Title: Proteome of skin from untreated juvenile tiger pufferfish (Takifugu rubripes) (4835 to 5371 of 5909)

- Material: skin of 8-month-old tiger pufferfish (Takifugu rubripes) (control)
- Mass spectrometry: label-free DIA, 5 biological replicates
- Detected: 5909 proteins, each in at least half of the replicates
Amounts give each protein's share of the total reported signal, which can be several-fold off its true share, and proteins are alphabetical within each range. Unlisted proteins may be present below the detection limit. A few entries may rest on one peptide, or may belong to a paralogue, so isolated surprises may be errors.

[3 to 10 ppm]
- A0A0H5AH30 Tribytltin binding protein type 2a
- A0A3B5JXH5 Vesicle transport protein USE1
- A0A3B5JY17 Protocadherin 1 gamma 32
- A0A3B5JY52 Collagen, type XVI, alpha 1
- A0A3B5JZ15 Syntaxin-18
- A0A3B5JZ93 Neuroguidin, EIF4E binding protein
- A0A3B5JZP4 Peptidoglycan recognition protein 5
- A0A3B5K335 IMS import disulfide relay-system CHCH-CHCH-like Cx9C domain-containing protein
- A0A3B5K675 non-specific serine/threonine protein kinase
- A0A3B5K6G8 Fibronectin type-III domain-containing protein
- A0A3B5K6M7 Microtubule-associated protein 1Ab
- A0A3B5K7N5 non-specific serine/threonine protein kinase
- A0A3B5K875 TBC1 domain family, member 15
- A0A3B5K9Y8 Immunoglobulin heavy variable 6-1
- A0A3B5KAP1 ethanolamine kinase
- A0A3B5KC34 Cytochrome c oxidase subunit 7A1
- A0A3B5KFC4 mannosyl-glycoprotein endo-beta-N-acetylglucosaminidase
- A0A3B5KFT6 CDP-L-ribitol pyrophosphorylase A
- A0A3B5KG20 Structural maintenance of chromosomes 3
- A0A3B5KH26 MYC binding protein
- A0A3B5KHN4 Leucine-rich repeats and calponin homology (CH) domain containing 4
- A0A3B5KIE6 Aromatic-L-amino-acid decarboxylase
- A0A3B5KJC9 Ubiquitin-conjugating enzyme E2G 1b (UBC7 homolog, yeast)
- A0A3B5KKV4 Translation machinery-associated protein 16
- A0A3B5KND1 Ig-like domain-containing protein
- A0A3B5KNQ6 Phosphatidylinositol-specific phospholipase C X domain-containing protein
- A0A3B5KNZ4 SOCS box domain-containing protein
- A0A674M994 Cytochrome c oxidase subunit
- A0A674M9V5 Protein kinase C binding protein 1, like
- A0A674MA48 NACHT domain-containing protein
- A0A674MA89 ATP-binding cassette, sub-family D (ALD), member 3a
- A0A674MBR5 CCZ1 homolog, vacuolar protein trafficking and biogenesis associated
- A0A674MC33 Cytoplasmic linker associated protein 1a
- A0A674MCE3 GABA type A receptor associated protein like 2
- A0A674MCK4 NACHT domain-containing protein
- A0A674MD74 Solute carrier family 5 member 9
- A0A674MD88 Glycerophosphodiester phosphodiesterase domain containing 3a
- A0A674MEN9 Cilia- and flagella-associated protein 20
- A0A674MG36 RRP15-like protein
- A0A674MH46 Golgi brefeldin A resistant guanine nucleotide exchange factor 1
- A0A674MHY3 Cell adhesion molecule 1a
- A0A674MJZ7 Lysyl oxidase homolog
- A0A674MKH0 Ezrin
- A0A674ML74 Zw10 kinetochore protein
- A0A674MMM0 Cytochrome b5 type A (microsomal)
- A0A674MNV5 Tetratricopeptide repeat domain 7B
- A0A674MP71 TBC1 domain containing kinase
- A0A674MQ44 NACHT domain-containing protein
- A0A674MQB5 Metallothionein
- A0A674MSB8 Ig-like domain-containing protein
- A0A674MSM7 Achalasia, adrenocortical insufficiency, alacrimia
- A0A674MTD8 Arylsulfatase G
- A0A674MVK3 LIM domain kinase 2
- A0A674MW64 Fibrillar collagen NC1 domain-containing protein
- A0A674MX83 Fibrillar collagen NC1 domain-containing protein
- A0A674MZ51 Proline rich 33
- A0A674N185 V-type proton ATPase subunit a
- A0A674N6Y7 Transportin 2 (importin 3, karyopherin beta 2b)
- A0A674N7I6 Peptidase S1 domain-containing protein
- A0A674N7T1 E3 ubiquitin-protein ligase MARCHF5
- A0A674N9V4 WD repeat domain phosphoinositide-interacting protein 2
- A0A674NB13 Myotubularin related protein 10
- A0A674NB44 2-hydroxyacyl-CoA lyase 2
- A0A674NBP4 Propionate--CoA ligase
- A0A674NCT8 Ubiquitin carboxyl-terminal hydrolase CYLD
- A0A674NDJ9 SEA domain-containing protein
- A0A674NEA6 V-set immunoregulatory receptor
- A0A674NG97 NACHT domain-containing protein
- A0A674NGW5 D-lactate dehydrogenase (cytochrome)
- A0A674NIP5 Serine/threonine-protein phosphatase 4 regulatory subunit 3
- A0A674NMI2 Mortality factor 4 like 1
- A0A674NMU3 Dihydropyrimidinase
- A0A674NNB2 long-chain-fatty-acid--CoA ligase
- A0A674NPW2 CTR9 homolog, Paf1/RNA polymerase II complex component
- A0A674NQ05 ADP-ribosylation factor-like 14
- A0A674NQ06 Lysine-specific histone demethylase
- A0A674NRH6 Glucosaminyl (N-acetyl) transferase 3, mucin type
- A0A674NVW2 Dynein light chain roadblock
- A0A674NZW5 NACHT domain-containing protein
- A0A674P0P5 Protein LTV1 homolog
- A0A674P311 DEAH-box helicase 15
- A0A674P6Z7 Negative elongation factor complex member C/D
- A0A674P8P2 EF-hand domain-containing protein
- A0A674P909 Sorting nexin 8a
- A0A674PDC6 Glycylpeptide N-tetradecanoyltransferase
- A0A6D2XD60 Rap guanine nucleotide exchange factor (GEF) 1b
- A3GALT2 Alpha 1,3-galactosyltransferase 2
- aatf Apoptosis antagonizing transcription factor
- abcb7 Iron-sulfur clusters transporter ABCB7, mitochondrial
- acap1 Arf-GAP with coiled-coil, ANK repeat and PH domain-containing protein
- AFAP1L2 Actin filament associated protein 1 like 2
- afmid Arylformamidase
- akap9 A-kinase anchoring protein 9
- aktip AKT interacting protein
- ALKBH8 Alkylated DNA repair protein alkB homolog 8
- anapc7 Anaphase promoting complex subunit 7
- ANOS1 Anosmin-1
- AP19 AP complex subunit sigma
- AP3S1 Adaptor related protein complex 3 subunit sigma 1
- arfgap1 ADP ribosylation factor GTPase activating protein 1
- ARHGAP27 Rho GTPase activating protein 27
- ARHGAP6 Rho GTPase activating protein 6
- arhgef12 Rho guanine nucleotide exchange factor 12
- arl15 ADP ribosylation factor like GTPase 15
- ARSD Arylsulfatase H
- atg5 Autophagy protein 5
- atg6 Beclin-1
- atp6v0a1 V-type proton ATPase subunit a
- bag2 BCL2 associated athanogene 2
- bcl10 BCL10 immune signaling adaptor
- BIRC6 Baculoviral IAP repeat containing 6
- c1h2orf69 Chromosome 1 C2orf69 homolog
- c2cd5 C2 calcium dependent domain containing 5
- CACNA2D1 Calcium voltage-gated channel auxiliary subunit alpha2delta 1
- cactin Splicing factor Cactin
- cbll1 E3 ubiquitin-protein ligase Hakai
- ccar1 Cell division cycle and apoptosis regulator 1
- ccdc115 Coiled-coil domain containing 115
- ccdc134 Coiled-coil domain containing 134
- ccdc43 Coiled-coil domain-containing protein 43
- ccm2 CCM2 scaffold protein
- CCNK Cyclin K
- cdcp1a CUB domain containing protein 1a
- cdh17 Cadherin 17
- CDK12 Cyclin-dependent kinase 13
- cdk2 cyclin-dependent kinase
- CHUK Inhibitor of nuclear factor kappa-B kinase subunit alpha
- ciao2b Cytosolic iron-sulfur assembly component 2B
- cldn7 Claudin
- cndp1 Carnosine dipeptidase 1
- cnksr1 Connector enhancer of kinase suppressor of Ras 1
- cnot11 CCR4-NOT transcription complex subunit 11
- COI Cytochrome c oxidase subunit 1
- COL8A1 Collagen alpha-1(VIII) chain-like
- COQ10A Coenzyme Q-binding protein COQ10 homolog A, mitochondrial
- CORO2B Coronin
- crabp1 Cellular retinoic acid-binding protein 1
- CREBBP histone acetyltransferase
- crym Ketimine reductase mu-crystallin
- csnk1g1 Casein kinase I isoform gamma-1
- CSPG4 Chondroitin sulfate proteoglycan 4
- ctdp1 RNA polymerase II subunit A C-terminal domain phosphatase
- cxadr CXADR Ig-like cell adhesion molecule
- daam1 Dishevelled associated activator of morphogenesis 1
- dapk1 non-specific serine/threonine protein kinase
- daxx Death domain-associated protein 6
- dazap1 DAZ associated protein 1
- dcakd Dephospho-CoA kinase domain-containing protein
- dcp1a 5'-(N(7)-methylguanosine 5'-triphospho)-[mRNA] hydrolase
- dennd2b DENN domain containing 2B
- DENND2C DENN domain containing 2C
- DGKA Diacylglycerol kinase
- dhx38 RNA helicase
- dmap1 DNA methyltransferase 1 associated protein 1
- dnaja3 DnaJ heat shock protein family (Hsp40) member A3
- dnajc3 DnaJ homolog subfamily C member 3
- dnajc9 DnaJ heat shock protein family (Hsp40) member C9
- dnm1 Interferon-induced GTP-binding protein Mx
- dnmt1 DNA (cytosine-5)-methyltransferase
- DOCK6 Dedicator of cytokinesis protein 7-like
- ebna1bp2 EBNA1 binding protein 2
- ece2 endothelin-converting enzyme 1
- eefsec Eukaryotic elongation factor, selenocysteine-tRNA specific
- EFL1 Elongation factor-like GTPase 1
- elmod2 ELMO domain containing 2
- emc9 ER membrane protein complex subunit 9
- enpp4 bis(5'-adenosyl)-triphosphatase
- ERC2 ELKS/RAB6-interacting/CAST family member 2
- erlec1 Endoplasmic reticulum lectin
- ERMP1 Endoplasmic reticulum metallopeptidase 1
- exoc6b Exocyst complex component
- exosc6 Exosome component 6
- fam107b Family with sequence similarity 107 member B
- fam160b1 Family with sequence similarity 160 member B1
- fam207a Family with sequence similarity 207 member A
- fam91a1 Family with sequence similarity 91 member A1
- FAM98A Family with sequence similarity 98 member A
- fars2 phenylalanine--tRNA ligase
- FAT2 FAT atypical cadherin 2
- fbxw11 F-box and WD repeat domain containing 11
- fgd4 FYVE, RhoGEF and PH domain containing 4
- FHIP1A Family with sequence similarity 160 member A1
- FKBP10 peptidylprolyl isomerase
- fmc1 Protein FMC1 homolog
- fnbp1l Formin binding protein 1 like
- GALNT16 Polypeptide N-acetylgalactosaminyltransferase
- gatad2a GATA zinc finger domain containing 2A
- gatd1 Glutamine amidotransferase-like class 1 domain-containing protein 1
- gba2 Non-lysosomal glucosylceramidase
- gdap2 Ganglioside induced differentiation associated protein 2
- get4 Golgi to ER traffic protein 4 homolog
- gfer Sulfhydryl oxidase
- ghdc GH3 domain containing
- glmn Glomulin, FKBP associated protein
- gng2 Guanine nucleotide-binding protein subunit gamma
- golim4a Golgi integral membrane protein 4a
- gskip GSK3B interacting protein
- gtpbp4 Nucleolar GTP-binding protein 1
- H2RUF7 WASH complex subunit 4 N-terminal domain-containing protein
- H2SEG0 AIG1-type G domain-containing protein
- H2SH83 IF rod domain-containing protein
- H2SUC1 WD repeat domain 48b
- H2T982 Plasmalemma vesicle associated protein a
- H2TU70 Zinc-binding protein A33
- H2U5S8 Mitochondrial ribosomal protein S28
- H2UDZ6 Ectonucleotide pyrophosphatase/phosphodiesterase 2
- H2UF48 Protein FAM3C
- H2ULR6 Ribonucleotide reductase M2 b
- H2UR39 Polypeptide N-acetylgalactosaminyltransferase
- H2V7M0 Protein kinase domain-containing protein
- hdac10 Histone deacetylase 10
- HDAC5 Histone deacetylase
- hdhd3 Haloacid dehalogenase-like hydrolase domain-containing protein 3
- hectd3 HECT domain E3 ubiquitin protein ligase 3
- hemk1 peptide chain release factor N(5)-glutamine methyltransferase
- hhatlb Hedgehog acyltransferase like, b
- hint3 Adenosine 5'-monophosphoramidase HINT3
- hip1rb Huntingtin interacting protein 1 related b
- hsd3b1 Hydroxy-delta-5-steroid dehydrogenase, 3 beta- and steroid delta-isomerase 1
- hspa13 Heat shock 70 kDa protein 13
- hspb11 Heat shock protein family B (small) member 11
- hspbap1 HSPB1 associated protein 1
- hvcn1 Voltage-gated hydrogen channel 1
- hyi Putative hydroxypyruvate isomerase
- HYKK Hydroxylysine kinase
- ilf3 Interleukin enhancer binding factor 3
- INTS4 Integrator complex subunit 4
- ipo9 Importin 9
- itga1 Integrin subunit alpha 1
- IWS1 Interacts with SUPT6H, CTD assembly factor 1
- KCNAB2 Voltage-gated potassium channel subunit beta-2
- KCTD14 Potassium channel tetramerization domain containing 14
- KCTD5 Potassium channel tetramerization domain containing 5a
- KIF5A Kinesin-like protein
- klc2 Kinesin light chain
- ldlr Low density lipoprotein receptor
- lemd3 LEM domain containing 3
- lnpkb Endoplasmic reticulum junction formation protein lunapark-B
- LOC101061966 Mitochondrial uncoupling protein 2-like
- LOC101062206 Metal cation symporter ZIP14
- LOC101062378 Delta-1-pyrroline-5-carboxylate synthase
- LOC101062562 TLRS5
- LOC101062777 Lipase member H-like
- LOC101062852 Glucocorticoid receptor
- LOC101062935 cAMP-dependent protein kinase
- LOC101062941 Nucleolar transcription factor 1-A-like
- LOC101063001 Scavenger receptor cysteine-rich type 1 protein M130-like
- LOC101063092 Vasorin-like
- LOC101063365 Tripartite motif-containing protein 16-like
- LOC101063498 Eukaryotic translation initiation factor 4E type 3-like
- LOC101063517 Brevican core protein
- LOC101063606 3CxxC-type domain-containing protein
- LOC101063702 Rab11 family-interacting protein 1-like
- LOC101063794 GRB2-related adapter protein-like
- LOC101064002 Solute carrier family 15 member 2
- LOC101064094 Phosphatidylinositol 4-phosphate 5-kinase type-1 alpha-like
- LOC101064542 ADP-ribosylation factor-like protein 11
- LOC101064553 Tyrosine-protein kinase
- LOC101064562 Mothers against decapentaplegic homolog
- LOC101064607 Coagulation factor VII
- LOC101064844 Interferon-induced protein 44-like
- LOC101064897 Rab-like protein 3
- LOC101065023 Ras-related protein Rab-11B-like
- LOC101065066 Calcipressin-1
- LOC101065542 Testis expressed 264, ER-phagy receptor
- LOC101066087 Transmembrane protein 87A-like
- LOC101066184 Poly(rC)-binding protein 4-like
- LOC101066188 Peroxisomal N(1)-acetyl-spermine/spermidine oxidase-like
- LOC101066436 Metallophosphoesterase MPPED2
- LOC101066813 Syntaxin-3
- LOC101067226 Receptor expression-enhancing protein
- LOC101067474 Bifunctional polynucleotide phosphatase/kinase-like
- LOC101067511 Apoptosis regulator BAX-like
- LOC101067589 protein-histidine N-methyltransferase
- LOC101067678 Ras-related protein Rab-37
- LOC101067761 SH3 and cysteine-rich domain-containing protein 3-like
- LOC101067944 Transcription initiation factor TFIID subunit 6
- LOC101068366 Vesicle-fusing ATPase
- LOC101068429 Extracellular calcium-sensing receptor-like
- LOC101068502 Proline dehydrogenase
- LOC101068658 Adenine phosphoribosyltransferase
- LOC101068908 Tetratricopeptide repeat protein 39A-like
- LOC101069032 BTB/POZ domain-containing protein KCTD5-like
- LOC101069509 Tricarboxylate transport protein, mitochondrial
- LOC101069539 Zinc finger protein ubi-d4-like
- LOC101069925 KN motif and ankyrin repeat domain-containing protein 4-like
- LOC101070020 Zinc finger CCCH domain-containing protein 11A-like
- LOC101070062 Phosphatidylinositol-binding clathrin assembly protein-like
- LOC101070065 Forkhead box protein O6-like
- LOC101070157 NEDD4-binding protein 1-like
- LOC101070299 START domain-containing protein 10-like
- LOC101070756 medium-chain acyl-CoA dehydrogenase
- LOC101070979 RNA-binding protein 7-like
- LOC101071300 AP-3 complex subunit mu-2
- LOC101071420 BSD domain-containing protein 1-like
- LOC101071494 Transcriptional repressor protein YY1-like
- LOC101071842 Protein THEM6
- LOC101071976 RNA-binding protein 6-like
- LOC101072081 Thymidine kinase 2
- LOC101072115 Nuclear receptor subfamily 2 group C member 1-A
- LOC101072306 Interleukin-21 receptor-like
- LOC101072875 Tyrosine-protein kinase
- LOC101073418 Aryl hydrocarbon receptor nuclear translocator
- LOC101073575 Stress-activated protein kinase JNK
- LOC101073704 Angiopoietin-related protein 2
- LOC101073766 Tumor necrosis factor alpha-induced protein 8-like protein 1
- LOC101073797 Lysosome-associated membrane glycoprotein 1-like
- LOC101074085 Spindlin-1-like
- LOC101074118 Serine protease 27-like
- LOC101074158 Essential for reactive oxygen species protein
- LOC101074180 Deoxyhypusine synthase-like
- LOC101074448 Tetraspanin
- LOC101075245 Cellular retinoic acid-binding protein 1
- LOC101075274 Aldehyde dehydrogenase
- LOC101075396 Cytohesin-4
- LOC101075827 DNA topoisomerase 2
- LOC101076112 S-adenosylmethionine synthase
- LOC101076131 c-Myc-binding protein-like
- LOC101076202 Pygopus homolog 2-like
- LOC101076431 E2 ubiquitin-conjugating enzyme
- LOC101076691 Bcl-2-like protein 1
- LOC101076906 Nipped-B protein
- LOC101077083 Platelet endothelial cell adhesion molecule-like
- LOC101077711 Protein saal1
- LOC101078109 Tripartite motif-containing protein 35-like
- LOC101078112 Sortilin
- LOC101078132 Pentraxin family member
- LOC101078460 Brain-specific angiogenesis inhibitor 1-associated protein 2-like protein 1
- LOC101078643 Ubiquinol-cytochrome-c reductase complex assembly factor 3
- LOC101078830 Torsin
- LOC101078882 60S acidic ribosomal protein P1
- LOC101078914 Proline dehydrogenase
- LOC101079455 PDZ domain-containing protein
- LOC101079487 RNA-binding protein 4-like
- LOC101079576 Ena/VASP-like protein
- LOC101079646 Signal transducer and activator of transcription
- LOC101079648 Rho GTPase-activating protein 11A
- LOC101079949 DCN1-like protein
- LOC101079967 E2 ubiquitin-conjugating enzyme
- LOC101080000 Acyl-CoA dehydrogenase family member 11-like
- LOC101080114 Pre-B-cell leukemia transcription factor 1
- LOC105416530 Endoglin-like
- LOC105417434 CapZ-interacting protein-like
- LOC105417498 APC membrane recruitment protein 2
- LOC105418847 Alpha-1,3-mannosyl-glycoprotein 4-beta-N-acetylglucosaminyltransferase C-like
- LOC105419635 Apolipoprotein L
- LOC115246429 Mitochondrial basic amino acids transporter-like
- lrrc20 Leucine rich repeat containing 20
- LSFR1 CDKN1A interacting zinc finger protein 1
- lsg1 Large subunit GTPase 1 homolog
- lyplal1 palmitoyl-protein hydrolase
- mad1l1 Mitotic arrest deficient 1 like 1
- mak16 Protein MAK16 homolog
- MAN2A2 Alpha-mannosidase
- manba Beta-mannosidase
- map1a Microtubule associated protein 1A
- map3k7 Mitogen-activated protein kinase kinase kinase 7
- marc1 Mitochondrial amidoxime reducing component 1
- mars2 Methionine--tRNA ligase, mitochondrial
- MCF2 MCF.2 cell line derived transforming sequence b
- mecr Enoyl-[acyl-carrier-protein] reductase, mitochondrial
- med10 Mediator of RNA polymerase II transcription subunit 10
- MED20 Mediator of RNA polymerase II transcription subunit 20
- med22 Mediator of RNA polymerase II transcription subunit 22
- med24 Mediator of RNA polymerase II transcription subunit 24
- MED8 Mediator of RNA polymerase II transcription subunit 8
- mettl14 N6-adenosine-methyltransferase non-catalytic subunit
- mettl26 Methyltransferase-like 26
- mlf1 Myeloid leukemia factor 1
- MMP23B Matrix metallopeptidase 23B
- mms19 MMS19 nucleotide excision repair protein
- mospd2 Motile sperm domain containing 2
- mrpl1 Mitochondrial ribosomal protein L1
- mrpl11 Large ribosomal subunit protein uL11
- mrpl24 Large ribosomal subunit protein uL24m
- mrpl27 Mitochondrial ribosomal protein L27
- mrpl37 Large ribosomal subunit protein mL37
- mrpl44 Large ribosomal subunit protein mL44
- mrpl9 Large ribosomal subunit protein bL9m
- mrps17 Mitochondrial ribosomal protein S17
- mrps18b Small ribosomal subunit protein mS40
- mrps25 Small ribosomal subunit protein mS25
- mrps31 Small ribosomal subunit protein mS31
- mrps34 Mitochondrial ribosomal protein S34
- mrps35 Mitochondrial ribosomal protein S35
- mrps36 Mitochondrial ribosomal protein S36
- msto1 Protein misato homolog 1
- mtfr1l Mitochondrial fission regulator
- MTMR4 Myotubularin related protein 4
- myd88 Myeloid differentiation primary response protein MyD88
- NADH2 NADH-ubiquinone oxidoreductase chain 2
- NADH4L NADH-ubiquinone oxidoreductase chain 4L
- nags N-acetylglutamate synthase
- NBEAL2 Neurobeachin like 2
- ncf1 Neutrophil cytosolic factor 1
- nck2 Cytoplasmic protein
- ndufa1 NADH dehydrogenase [ubiquinone] 1 alpha subcomplex subunit 1
- ndufb2 NADH dehydrogenase [ubiquinone] 1 beta subcomplex subunit 2, mitochondrial
- nelfa Negative elongation factor complex member A
- NFATC3 Nuclear factor of activated T cells 3
- NFIX Nuclear factor 1
- nfkb1 Nuclear factor kappa B subunit 1
- nfkbiab NF-kappa-B inhibitor alpha
- nfrkb Nuclear factor related to kappaB binding protein
- NOB1 RNA-binding protein NOB1
- nrp2 Neuropilin
- nsdhl NAD(P) dependent steroid dehydrogenase-like
- nsrp1 Nuclear speckle splicing regulatory protein 1
- ntmt1 protein N-terminal methyltransferase
- NUP188 Nucleoporin NUP188
- NXF1
- oxct1a Succinyl-CoA:3-ketoacid-coenzyme A transferase
- p3h4 Prolyl 3-hydroxylase family member 4 (inactive)
- pald1 Paladin
- pank1 Pantothenate kinase 1
- parp10 Poly [ADP-ribose] polymerase
- parp2 Poly [ADP-ribose] polymerase
- PCBD2 4a-hydroxytetrahydrobiopterin dehydratase
- PCM1 Pericentriolar material 1 protein C-terminal domain-containing protein
- pcmtd1 Protein-L-isoaspartate O-methyltransferase domain-containing protein 1
- pdc Phosducin
- PEAK1 Pseudopodium enriched atypical kinase 1
- pgm2l1 Phosphoglucomutase 2 like 1
- phf8 PHD finger protein 8
- PIK3C2A Phosphatidylinositol-4-phosphate 3-kinase catalytic subunit type 2 alpha
- PIK3R1 Phosphatidylinositol 3-kinase regulatory subunit alpha
- pipox Pipecolic acid and sarcosine oxidase
- plekha2 Pleckstrin homology domain containing A2
- plod1 Procollagen-lysine,2-oxoglutarate 5-dioxygenase 1
- PLXDC1 Plexin domain-containing protein 1-like
- plxna4 Plexin A4
- POU2F2 POU domain protein
- ppfia1 PTPRF interacting protein alpha 1
- ppil2 RING-type E3 ubiquitin transferase
- PRDX6 Peroxiredoxin-6
- PRKD2 Serine/threonine-protein kinase
- prpf38b Pre-mRNA-splicing factor 38B
- PTBP1 Polypyrimidine tract-binding protein 1-like
- ptcd3 Small ribosomal subunit protein mS39
- PTPRK protein-tyrosine-phosphatase
- PTPRS protein-tyrosine-phosphatase
- pus10 tRNA pseudouridine(55) synthase
- pxk PX domain containing serine/threonine kinase like
- QRICH1 Glutamine-rich protein 1
- QRSL1 Glutamyl-tRNA(Gln) amidotransferase subunit A, mitochondrial
- RAB38 Ras-related protein Rab
- RABGAP1 RAB GTPase activating protein 1
- RARG Retinoic acid receptor, gamma b
- RASA3 RAS p21 protein activator 3
- RBM15 RNA binding motif protein 15
- rbpms2 RNA binding protein, mRNA processing factor 2
- RBSN Rabenosyn, RAB effector
- rcor2 REST corepressor 2
- relch RAB11 binding and LisH domain, coiled-coil and HEAT repeat containing
- rex1bd Required for excision 1-B domain containing
- rfx2 DNA-binding protein RFX2
- rgs18 Regulator of G protein signaling 18
- rheb Ras homolog, mTORC1 binding
- ripk1 Receptor interacting serine/threonine kinase 1
- rnaset2l Ribonuclease T2, like
- rnf115 RING-type E3 ubiquitin transferase
- rp2 Protein XRP2
- RPA1 Replication protein A subunit
- RPAP1 RNA polymerase II associated protein 1
- rpap3 RNA polymerase II-associated protein 3
- RPRD1A Regulation of nuclear pre-mRNA domain-containing protein 1A
- rufy2 RUN and FYVE domain containing 2
- SAMD4B Sterile alpha motif domain containing 4B
- sap130 Sin3A associated protein 130
- sars2 serine--tRNA ligase
- SASH3 SAM and SH3 domain containing 3
- sbf1 SET binding factor 1
- SEMA4D Semaphorin 4D
- sh2b1 SH2B adaptor protein 1
- SHPK Sedoheptulokinase
- SIK2 non-specific serine/threonine protein kinase
- sike1 Suppressor of IKBKE 1
- sirt6 protein acetyllysine N-acetyltransferase
- slc12a9 Solute carrier family 12 member 9
- SLC2A1 Solute carrier family 2, facilitated glucose transporter member 1-like
- SLC4A1AP Solute carrier family 4 member 1 adaptor protein
- SLC9A1 Sodium/hydrogen exchanger
- SMARCE1 SWI/SNF related, matrix associated, actin dependent regulator of chromatin, subfamily e, member 1
- smc5 Structural maintenance of chromosomes protein 5
- smpd4 Sphingomyelin phosphodiesterase 4
- smtnl2 Smoothelin like 2
- spg21 Maspardin
- ss18 SS18 subunit of BAF chromatin remodeling complex
- stau2 Double-stranded RNA-binding protein Staufen homolog 2
- stk38l Serine/threonine kinase 38 like
- syne3 Spectrin repeat containing, nuclear envelope family member 3
- TAGLN3 Transgelin
- tbc1d10b TBC1 domain family member 10B
- TBC1D13 TBC1 domain family member 13
- tbc1d22a TBC1 domain family member 22A
- tbc1d23 TBC1 domain family member 23
- TBC1D2B TBC1 domain family member 2B
- TBRG4 FAST kinase domain-containing protein 4
- tfap2a Transcription factor AP-2 gamma (activating enhancer binding protein 2 gamma)
- tfip11 Tuftelin-interacting protein 11
- thap11 THAP domain-containing protein 11
- timm21 Mitochondrial import inner membrane translocase subunit Tim21
- timm9 Mitochondrial import inner membrane translocase subunit
- tmem167a Protein kish
- tmem33 Transmembrane protein 33
- tmf1 TATA element modulatory factor 1
- tmub1 Transmembrane and ubiquitin-like domain-containing protein 1
- TNFAIP3 ubiquitinyl hydrolase 1
- tnfaip8l2 TNF alpha induced protein 8 like 2
- TNIK non-specific serine/threonine protein kinase
- traf6 TNF receptor-associated factor
- trim54 Tripartite motif-containing protein 54
- tsen34 tRNA-splicing endonuclease subunit Sen34
- TST Sulfurtransferase
- ttc1 Tetratricopeptide repeat domain 1
- ttc27 Tetratricopeptide repeat protein 27
- ttc33 Tetratricopeptide repeat domain 33
- ttc4 Prolyl-tRNA synthetase 2, mitochondrial
- ttl Tubulin--tyrosine ligase
- U2AF1L4 Splicing factor U2AF 35 kDa subunit
- ube2z Ubiquitin-conjugating enzyme E2 Z
- ubfd1 Ubiquitin family domain containing 1
- ubl7 Ubiquitin like 7
- UGGT2 UDP-glucose glycoprotein glucosyltransferase 2
- upf3b UPF3B regulator of nonsense mediated mRNA decay
- USP11 Ubiquitin carboxyl-terminal hydrolase
- usp47 Ubiquitin carboxyl-terminal hydrolase 47
- USP8 ubiquitinyl hydrolase 1
- VIRMA Vir like m6A methyltransferase associated
- VPS52 Vacuolar protein sorting-associated protein 52 homolog
- WAPL Wings apart-like protein homolog
- WDR7 WD repeat domain 7
- wnt4 Protein Wnt
- YAP1 Yes1 associated transcriptional regulator
- zbtb20 Zinc finger and BTB domain containing 20
- zer1 Zyg-11 related cell cycle regulator
- ZZEF1 Zinc finger ZZ-type and EF-hand domain containing 1